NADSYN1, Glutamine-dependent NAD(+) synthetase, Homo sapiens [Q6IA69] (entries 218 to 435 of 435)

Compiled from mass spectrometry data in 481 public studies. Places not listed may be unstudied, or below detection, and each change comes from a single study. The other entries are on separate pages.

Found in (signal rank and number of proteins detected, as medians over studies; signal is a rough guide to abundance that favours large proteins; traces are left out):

MCF10A cells | rank 3900 of 7400 (3 studies, 3800 to 4500)
glioblastoma | rank 4200 of 8300 (2 studies, 4100 to 4200)
A549-hACE2 cells | rank 3700 of 6700 (1 study)
JeKo-1 cells | rank 3400 of 5500 (1 study)
A549-hACE2 cells (Homo sapiens with Severe acute respiratory syndrome coronavirus 2) | rank 3800 of 6700 (1 study)
VL-17A cells | rank 3600 of 6100 (1 study)
left ventricle | rank 3300 of 5300 (2 studies, 2600 to 4000)
MOLM-13 cells | rank 3500 of 5800 (3 studies, 1400 to 3700)
head and neck squamous cell carcinoma tumor | rank 4400 of 9200 (1 study)
dermal lymphatic endothelial cells | rank 3100 of 4600 (1 study)
RKO cells | rank 3900 of 7300 (3 studies, 3200 to 4000)
BT-474 cells | rank 4100 of 8000 (2 studies, 3700 to 4500)
CaOV3 cells | rank 3300 of 5000 (1 study)
KG-1a cells | rank 3600 of 6000 (1 study)
EGI-1 cells | rank 3500 of 5800 (1 study)
skin fibroblasts | rank 4000 of 7300 (2 studies, 3400 to 4600)
bronchial epithelial cells | rank 3500 of 5500 (1 study)
cervical squamous cell carcinoma cells | rank 3700 of 6300 (1 study)
Mono-Mac-6 cells | rank 3600 of 6000 (1 study)
UT-7 cells | rank 3600 of 5900 (1 study)
pancreatic tumor | rank 4300 of 8200 (2 studies, 3700 to 4800)
KM12 cells | rank 3900 of 6700 (1 study)
cultured adipocytes | rank 3600 of 6000 (1 study)
midbrain organoids | rank 3700 of 6300 (1 study)
iPSC-derived astrocytes | rank 3900 of 6900 (2 studies, 3500 to 4300)
OCI-AML5 cells | rank 3600 of 5900 (1 study)
blastocyst | rank 3600 of 5800 (1 study)
Jurkat cells | rank 4200 of 7600 (6 studies, 3300 to 4900)
SK-BR-3 cells | rank 3600 of 5600 (1 study)
A549 cells (Homo sapiens with Simian adenovirus Y25 with Severe acute respiratory syndrome coronavirus 2) | rank 3800 of 6400 (1 study)
RC-K8 cells | rank 4200 of 7800 (1 study)
HMC3 cells | rank 4300 of 8200 (1 study)
SD-1 cells | rank 3600 of 5700 (1 study)
A549-ACE2 cells (Homo sapiens with Severe acute respiratory syndrome coronavirus 2) | rank 3800 of 6300 (1 study)
CD4+CCR6+ T cells | rank 3400 of 5000 (1 study)
SIG-M5 cells | rank 3700 of 5800 (1 study)
A549-ACE2 cells | rank 3900 of 6300 (1 study)
HEK293 cells | rank 4300 of 7700 (11 studies, middle half 3700 to 5000)
LS174T cells | rank 3800 of 6000 (1 study)
HFFF2 cells | rank 4000 of 6700 (1 study)
T47D cells | rank 3700 of 5700 (2 studies, 3500 to 3900)
Calu-3 cells (Homo sapiens with Severe acute respiratory syndrome coronavirus 2) | rank 4200 of 7400 (3 studies, 3500 to 4800)
QBI-293 cells | rank 4100 of 7000 (1 study)
prostate cancer cells | rank 4500 of 8400 (2 studies, 4200 to 4900)
COR-L24 cells | rank 4600 of 8500 (1 study)
lentoid bodies | rank 4700 of 8700 (1 study)
iPSC-derived midbrain progenitor cells | rank 4100 of 6700 (1 study)
cultured cancer cells | rank 4600 of 8300 (1 study)
colon cancer cells | rank 3900 of 6100 (1 study)
Huh7 cells | rank 5000 of 9800 (3 studies, 5000 to 5800)
AsPC-1 cells | rank 4100 of 6700 (1 study)
cancer cell lines | rank 4100 of 6600 (1 study)
lymphoma cell lines | rank 4800 of 9100 (1 study)
HPAC cells | rank 4000 of 6100 (1 study)
lung tumor | rank 4100 of 6600 (3 studies, 3000 to 4800)
kidney cortex | rank 4000 of 6200 (1 study)
induced neurons | rank 4800 of 8700 (2 studies, 4700 to 4800)
MFM223 and MDA-MB-231 cells | rank 4300 of 6900 (1 study)
EA.hy926 cells | rank 4500 of 7900 (2 studies, 4200 to 4900)
MM.1S cells | rank 4300 of 6900 (4 studies, 3500 to 4800)
HEK293T cells | rank 4700 of 8100 (7 studies, 3300 to 5800)
U2OS cells | rank 4900 of 8700 (3 studies, 4500 to 5500)
Merkel cell carcinoma xenograft tumor (Homo sapiens with Mus musculus) | rank 5400 of 11000 (1 study)
KG-1 cells | rank 4100 of 6000 (1 study)
BJ-5ta cells | rank 4200 of 6400 (1 study)
PL-21 cells | rank 4000 of 5700 (1 study)
U1 cells (Homo sapiens with Human immunodeficiency virus 1) | rank 4200 of 6400 (1 study)
HAP1 cells | rank 4500 of 7200 (7 studies, 3700 to 4800)
SNU-423 cells | rank 4300 of 6600 (1 study)
DAOY cells | rank 4500 of 7000 (1 study)
induced pluripotent stem cells | rank 4700 of 7900 (9 studies, middle half 4700 to 4900)
OCI-AML2 cells | rank 4100 of 6100 (1 study)
CD8+ CAR-T cells | rank 4300 of 6400 (1 study)
ARPE-19 cells | rank 4900 of 8300 (1 study)
breast | rank 4300 of 6600 (2 studies, 3800 to 4900)
WM239A cells | rank 4600 of 7200 (1 study)
gastric cancer cell lines | rank 4700 of 7500 (1 study)
MCF7 and T47D cells | rank 4700 of 7400 (1 study)
iPSC-derived neurons | rank 4900 of 8200 (2 studies, 4400 to 5400)
embryoid bodies | rank 5300 of 9500 (1 study)
iPSC-derived retinal pigment epithelium | rank 4800 of 7600 (1 study)
K029A cells | rank 4500 of 6600 (1 study)
iPSC-derived neuronal cells | rank 4800 of 7600 (1 study)
MelJuSo cells | rank 4500 of 6700 (1 study)
thoracic aorta | rank 4600 of 6800 (1 study)
T-REx-293 cells | rank 5300 of 8900 (1 study)
HT-1080 cells | rank 5300 of 8900 (1 study)
MEL202 R625G-DEG cells | rank 5000 of 7900 (1 study)
GAMG cells | rank 4800 of 7400 (1 study)
HaCaT cells (Homo sapiens with Human alphaherpesvirus 1) | rank 4600 of 6600 (1 study)
Hep3B2.1-7 cells | rank 4600 of 6600 (1 study)
pericytes | rank 4500 of 6500 (1 study)
LX-2 cells | rank 4800 of 7300 (2 studies, 4500 to 5200)
OPM-2 cells | rank 5100 of 8100 (1 study)
mesenchymal stem cells | rank 4900 of 7500 (1 study)
NCI-H1975 cells | rank 5200 of 7900 (1 study)
GSC456 glioblastoma stem cells | rank 4900 of 7000 (1 study)
TT cells | rank 5300 of 8100 (1 study)
NCI-H1568 cells | rank 5000 of 7200 (1 study)
NCI-H660 cells | rank 5800 of 9500 (1 study)
urothelial cells | rank 5200 of 7500 (1 study)
MIA PaCa-2 cells | rank 5600 of 8600 (1 study)
urothelial cells (Homo sapiens with BK polyomavirus) | rank 5200 of 7500 (1 study)
iPSC-derived astrocytes (Homo sapiens with JC polyomavirus) | rank 5300 of 7600 (1 study)
foreskin fibroblasts | rank 5700 of 8800 (1 study)
OCI-Ly1 cells | rank 5400 of 7900 (1 study)
trophectoderm-like cells | rank 5700 of 8600 (1 study)
SK-MEL-28 cells | rank 6400 of 11000 (1 study)
HEK293 Flp-In cells | rank 5700 of 8400 (1 study)
HCT116 cells | rank 6500 of 11000 (1 study)
NCI-H929 cells | rank 5900 of 8500 (1 study)
embryonic stem cells | rank 6100 of 8900 (1 study)
iPSC-derived cardiomyocytes | rank 7000 of 11000 (1 study)

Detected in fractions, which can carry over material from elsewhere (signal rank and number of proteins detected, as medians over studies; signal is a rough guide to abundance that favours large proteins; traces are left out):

SUIT-2 cells, culture medium | rank 340 of 1900 (1 study)
angular gyrus, sarkosyl-insoluble fraction | rank 850 of 4000 (1 study)
engineered vascular tissue, ECM-enriched extract (guanidine) | rank 1600 of 7800 (1 study)
SW480 cells, culture medium | rank 1400 of 5100 (1 study)
LS1034 cells, culture medium | rank 1400 of 5700 (1 study)
engineered vascular tissue, soluble extract | rank 2000 of 8100 (1 study)

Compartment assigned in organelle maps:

cytosol | HEK293 cells, iNeurons, A549 cells
cytosol, including cytoskeleton | MCF7 cells

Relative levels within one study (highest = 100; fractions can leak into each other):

biliary tract cancer cell lines 100, pleura cancer cell lines 75, haematopoietic and lymphoid cancer cell lines 52, large intestine cancer cell lines 48, down to autonomic ganglia cancer cell lines 18
MCF7 cells 100, LCC2 cells 61, HCC1937 cells 56, SK-BR-3 cells 48, down to BT-549 cells 31
MCF7 cells 100, SUM149PT cells 72, HCC1419 cells 68, MDA-MB-157 cells 59, down to HCC38 cells 48
MDA-MB-453 cells 100, MDA-MB-231 cells 97, SUM185PE cells 83, HCC2157 cells 79, down to BT-549 cells 41
HT-29 cells 100, RKO cells 77, induced pluripotent stem cells 47
ME-1 cells 100, Kasumi-1 cells 32, SKM-1 cells 26, PLB-985 cells 25, down to HEL92.1.7 cells 4
Kasumi-10 cells 100, MHH-CALL-4 cells 80, SUP-B15 cells 77, COG-LL-394h cells 76, down to A3 cells 29
COR-L24 cells 100, TT cells 48, KYSE-270 cells 28, SU.86.86 cells 7
HUVEC 100, iPSC-derived endothelial cells 32, induced pluripotent stem cells 11
white adipose tissue 100, stromal vascular fraction 45
SNU-387 cells 100, HepG2 cells 86, HuH-1 cells 57, PLC/PRF/5 cells 51, down to PH5CH hepatocytes 12
PANC-1 cells 100, SW1990 cells 96, HPAC cells 38, AsPC-1 cells 37, down to MIA PaCa-2 cells 20
SNU-387 cells 100, HepG2 cells 87, HuH-1 cells 57, PLC/PRF/5 cells 52, down to PH5CM-LTb1 cells 10
fractions of neural stem cells: cytosol 100, whole 81, nucleus 35

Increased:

human A375 melanoma cells | riboflavin-deficient vs 1 µM riboflavin medium, 144 h | 1.5x (n=5)
human A549 lung carcinoma cells (lysate) | actinomycin D + nutlin-3a vs untreated | 8.5x (n=3)
human A549 lung adenocarcinoma cells | bleomycin (60 ug/mL, 72 h) vs DMSO control | 3x (n=5)
human A549 lung carcinoma cells | cisplatin vs dimethylformamide vehicle | 2.1x (n=5)
large extracellular vesicles isolated from blood plasma of healthy adults | 7 days storage vs immediate processing, citrate tube | quantified only in Citrate 7 d (n=3)
human Calu-3 cells | SARS-CoV-2 infection (24 h) vs mock | 1.5x (n=3)
chronically stimulated human primary CD8+ T cells expanded in culture | TWS119 (7 µmol/L) vs DMSO | 1.8x (n=3)
differentiated epithelial cells of human colon organoids grown in vitro vs stem cells of human colon organoids grown in vitro | differentiated cells vs stem cells | 1.8x (n=3)
human neural stem cells differentiated in culture for 14 days vs human neural stem cells in culture | 14 days of differentiation (PBS) vs undifferentiated | 1.7x (n=3)
embryoid bodies differentiated from human HS980 embryonic stem cells vs human HS980 embryonic stem cells | embryoid body differentiation vs undifferentiated stem cells | 1.5x (n=3)
human GSC456 glioblastoma stem cells | YRDC knockdown vs control knockdown, both in high threonine medium | 1.7x (n=4)
human HCC827 lung adenocarcinoma cells | gefitinib-resistant HCC827/GR vs parental HCC827 | 2.6x (n=3)
human HEK293 cells | ATP5F1B knockout vs wild type | 1.5x (n=3)
hepatic progenitor cells (day 9 of differentiation) derived from human embryonic stem cells | HNF4A DNA-binding domain deletion vs wild type, at day 9 | quantified only in Day 9 DBD mutant (n=4)
human HL-60 acute myeloid leukemia cells | venetoclax-azacitidine resistant subline vs parental | 1.7x (n=4)
human HT29 colorectal cancer cells | PHD2 and GSTP1 double knockout vs control | 1.7x (n=3)
human hTERT RPE-1 retinal pigment epithelial cells | ionizing radiation-induced senescence vs proliferating cells | 3.1x (n=4)
NP-40-insoluble fraction of human IMR90 lung fibroblasts | replicative senescent vs proliferative, both ATP-supplemented | 1.5x (n=4)
proliferative early-passage human IMR90 lung fibroblasts | Inflachromene (5 days) vs untreated | 1.8x (n=3)
proliferative early-passage human IMR90 lung fibroblasts | serum starvation (0.01% FBS, 1 day) vs complete medium | 1.7x (n=3)
human iPSC-derived endothelial cells vs human induced pluripotent stem cells | iPSC-derived endothelial cells (day 21) vs undifferentiated iPSCs | 3x (n=3)
human induced pluripotent stem cells differentiated into keratinocytes in culture | day 17 of differentiation vs day 0 | 3.6x (n=5)
human Ff-I01 iPSCs differentiated into hepatocyte-like cells in 2D culture | day 9 of differentiation vs day 0 iPSCs | 1.5x (n=3)
human Ff-I01 iPSCs differentiated into hepatocyte-like cells in 2D culture | day 11 of differentiation vs day 0 iPSCs | 1.5x (n=3)
human JMSU1 bladder cancer cells | erdafitinib-resistant vs parental | 1.6x (n=3)
human MDA-MB-231 breast cancer cells | palbociclib (7 days) vs DMSO, in serum-containing medium | 1.6x (n=2)
human MDA-MB-231 breast cancer cells | palbociclib (7 days) vs DMSO, serum-free medium for the last 24 h | 1.5x (n=3)
CD14+ monocytes purified from human peripheral blood and cultured 4 h in RPMI with 5% FCS | LPS (100 ng/ml, 4 h) vs unstimulated | 16x (n=5)
human NCI-H510 small cell lung cancer cells with doxycycline-inducible ONECUT2 | ONECUT2 induction with doxycycline vs uninduced | 3.6x (n=4)
human OE33 oesophageal adenocarcinoma cells | radioresistant OE33R vs parental radiosensitive OE33P | 1.6x (n=4)
human OMM2.5 uveal melanoma cells expressing Cas9 with a doxycycline-inducible CDS2 sgRNA | doxycycline-induced CDS2 knockout vs DMSO vehicle | 1.3x (n=3)
human pancreatic ductal adenocarcinoma cells | JWJ-01-306 (5 days) vs DMSO | 1.6x (n=3)
human ReNcell neural stem cells differentiated into neurons | day 18 vs day 0 of neuronal induction, 2D culture | 1.5x (n=2)
human RPE1 cells arrested in G1 with palbociclib | palbociclib 6 days vs 2 days | 1.4x (n=3)
human SH-SY5Y neuroblastoma cells | differentiated vs undifferentiated, wild type | quantified only in Diff WT (n=3)
human SH-SY5Y neuroblastoma cells | differentiation for 10 days vs undifferentiated, wild type | 3.3x (n=3)
human SUM159 breast cancer cells | MZ1-resistant vs parental | 2x (n=4)
human naive pluripotent stem cells differentiated in 2D culture toward trophectoderm | 2% DMSO vs N2B27 medium without DMSO | 2.3x
human U251 glioblastoma cells under continuous temozolomide treatment | temozolomide for 6 days vs untreated | 1.5x (n=5)
human U2OS osteosarcoma cells | Nutlin-3a (24 h) vs DMSO, in parental cells | 2.5x (n=10)
human U2OS osteosarcoma cells | Nutlin-3a (24 h) vs DMSO, in RFX7 knock-out cells | 2.6x (n=10)

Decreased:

human 22Rv1 prostate cancer cells vs human RWPE-1 benign prostate epithelial cells | 22Rv1 prostate cancer cells vs benign RWPE-1 cells, both in MEM | 1.8x (n=3)
human A549 cells | PR8 virus with NS1 F103/M106 infection vs mock | 1.7x (n=6)
angular gyrus of human brain, sarkosyl-insoluble fraction | Alzheimer's disease vs age-matched controls | 1.6x (n=44)
primary B cells isolated from human peripheral blood and cultured | EBV infection (2 days) vs uninfected | 1.4x (n=3)
primary B cells isolated from human peripheral blood and cultured | EBV infection (4 days) vs uninfected | 2x (n=3)
primary B cells isolated from human peripheral blood and cultured | EBV infection (7 days) vs uninfected | 1.8x (n=3)
primary B cells isolated from human peripheral blood and cultured | EBV infection (14 days) vs uninfected | 1.7x (n=3)
colon tissue from colorectal cancer patients | colorectal cancer tumor vs adjacent normal tissue | 1.6x (n=45)
conditioned medium of human DiFi colorectal cancer cells | 3D bioreactor vs 2D plate culture, supermeres | quantified only in Supermere 2D (n=3)
human HCT116 cells with auxin-inducible degron-tagged UPF1 | auxin-induced UPF1 depletion (18 h) vs DMSO | 1.6x (n=5)
human HCT116 cells with auxin-inducible degron-tagged UPF1 | auxin-induced UPF1 depletion (24 h) vs DMSO | 1.9x (n=4)
human HEK293T cells | NDUFA8 knockout vs wild type | 2.4x (n=3)
human HFFF-TERT fibroblasts | MG132 (from 2 h after infection) vs no MG132, in vaccinia virus infection at 12 h | 1.3x (n=3)
human KOLF2.1J iPSCs differentiated into neurons in culture | day 14 of neuronal differentiation vs undifferentiated iPSCs | 1.8x (n=5)
human KOLF2.1J iPSCs differentiated into neurons in culture | day 21 of neuronal differentiation vs undifferentiated iPSCs | 1.6x (n=5)
human KOLF2.1J iPSCs differentiated into neurons in culture | day 28 of neuronal differentiation vs undifferentiated iPSCs | 2.6x (n=5)
human K029A melanoma cells | chronic BRAF-inhibitor resistant vs parental, both DMSO-treated | 1.8x (n=3)
human LNCaP prostate cancer cells vs human RWPE-1 benign prostate epithelial cells | LNCaP prostate cancer cells vs benign RWPE-1 cells, both in MEM | 1.9x (n=3)
human MCF-7 breast cancer cells FACS-sorted from 3D spheroids | co-culture with neural progenitor cells vs spheroids alone | 1.4x (n=4)
human MCF7 breast cancer cells | long-term estrogen-deprived (LTED) vs parental, both serum-starved and unstimulated | 1.7x (n=3)
human MCF7 breast cancer cells | tamoxifen-resistant (TAMR) vs parental, both serum-starved and unstimulated | 2.1x (n=3)
human MCF7 breast cancer cells | long-term estrogen-deprived (LTED) cells in their own estrogen-free medium vs parental cells in normal medium | 1.7x (n=3)
human MCF7 breast cancer cells | long-term estrogen deprivation vs parental regular medium | 1.6x (n=3)
human PSN1 pancreatic cancer cells | JNJ-64619178 plus indisulam (96 h) vs DMSO | 1.6x (n=8)
in vitro differentiated human SGBS adipocytes | rosiglitazone vs DMSO (8 days) | 2x (n=3)
in vitro differentiated human SGBS adipocytes | 10 µM TBBPS vs DMSO (8 days) | 1.7x (n=4)
in vitro stimulated primary human T cells | chronic vs acute stimulation at day 6 | 2.2x (n=3)
human UM-Chor1 chordoma cells expressing Cas9 | TBXT-inhibiting DARPin D4 vs control DARPin E3_5, both with non-targeting sgRNA | 1.5x (n=3)

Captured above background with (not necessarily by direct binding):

APEX2 proximity-labelling streptavidin pull-downs from human HEK293 Flp-In T-REx cells | APEX2-ULK1 vs APEX2 alone, both with non-targeting siRNA | quantified only in APEX2-ULK1, control siRNA (n=3)

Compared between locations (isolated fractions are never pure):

Homo sapiens CD4+ T cells | nucleus vs cytosol, resting cells | 4.1x lower (n=3)
Homo sapiens CD4+ T cells | membrane/organelle fraction vs cytosol, resting cells | 3.5x lower (n=3)
conditioned medium of human DiFi colorectal cancer cells | exomeres vs extracellular vesicle pellet, 2D culture | 8.3x higher (n=3)
conditioned medium of human DiFi colorectal cancer cells | supermeres vs extracellular vesicle pellet, 3D culture | quantified only in EV pellet 3D (n=3)
laser-capture microdissected formalin-fixed lung tissue from humans | fibroblastic foci vs IPF alveoli | 2.9x lower (n=12)
Homo sapiens foreskin fibroblasts | nuclear vs cytoplasmic fraction, mock-infected | 4.1x higher (n=3)
Homo sapiens | immortalized HCMEC/D3 cells vs primary HBMVEC | 3.4x lower (n=3)
Homo sapiens | HepG2 cells vs PH5CH hepatocytes | 7.1x higher (n=3)
Homo sapiens | HT-29 cells vs iPSCs | 2.1x higher (n=3)
Homo sapiens | HUVECs vs iPSCs | 7.2x higher (n=3)
Homo sapiens iPSC-derived cortical neurons | neurites vs somata, wild-type ZNF804A | 2.2x higher (n=5)
human neural stem cells | nucleus vs cytosol | 2.8x lower (n=4)

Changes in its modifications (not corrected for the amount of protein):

S701 phosphorylation (Q6IA69): human retinal pigment epithelial cells | okadaic acid vs untreated | 3.1x higher (n=3)